Title: Ribosomal protein uL16 3-hydroxylase (roxA) in Escherichia coli [P27431]

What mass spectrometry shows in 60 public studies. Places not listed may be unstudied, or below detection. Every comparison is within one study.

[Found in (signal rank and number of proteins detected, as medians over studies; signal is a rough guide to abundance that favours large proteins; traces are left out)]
cultured cells (Escherichia coli with Escherichia virus T7) — #490 of 2700 (1 study)
biofilm — #710 of 2100 (2 studies, 590 to 830)
cultured cells (Escherichia coli with Escherichia phage hildybeyeler) — #840 of 2400 (1 study)
cultured cells — #850 of 1900 (51 studies, middle half 660 to 930)
cultured cells (Escherichia coli with Piromyces finnis) — #810 of 1600 (1 study)
adhered cells — #670 of 1000 (1 study)
cultured cells (Escherichia coli with Eggerthella lenta) — #890 of 1300 (1 study)

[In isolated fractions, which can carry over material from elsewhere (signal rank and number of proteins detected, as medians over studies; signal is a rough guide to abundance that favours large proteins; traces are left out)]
cultured cells, soluble high molecular weight fraction — #400 of 1800 (1 study)

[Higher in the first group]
Resc4 expression vs natural metC expression [soluble fraction of E. coli delta metC cells grown in minimal medium to stationary phase]: 1.9x (n=3)
EPEC-1 TirAA infection (2 h) vs uninfected [human SNU-C5 colorectal cancer cells]: 19x (n=2)

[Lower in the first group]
sdsR deletion vs wild type [Escherichia coli K-12 MG1655 cells grown in Gutnick minimal medium and nitrogen-starved for 24 h]: 1.4x (n=3)
hfq deletion vs wild type [Escherichia coli K-12 MG1655 cells grown in Gutnick minimal medium and nitrogen-starved for 24 h]: 1.8x (n=3)

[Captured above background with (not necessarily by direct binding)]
Resc4 pull-down vs column without bait [soluble lysate of Escherichia coli on Ni-NTA columns]: quantified only in Resc4 bait (n=2)
DXPS-ABP 1 adduct pull-down vs biotin control [pull-downs from Escherichia coli MG1655 lysate with immobilized DXPS-ABP 1 adducts]: 4.8x (n=3, technical repeats)